Title: 5565155 Uncharacterized protein in Aedes aegypti [Q17C87]

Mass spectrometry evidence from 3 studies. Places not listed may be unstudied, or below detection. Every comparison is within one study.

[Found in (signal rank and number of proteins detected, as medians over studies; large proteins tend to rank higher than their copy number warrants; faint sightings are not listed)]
testis (Aedes aegypti with Wolbachia pipientis)  #31 of 2400 (1 study)
larva  #410 of 860 (1 study)
midgut  #910 of 2900 (1 study)

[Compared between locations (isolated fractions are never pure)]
early embryo vs testis — Aedes aegypti — quantified only in testis (n=3)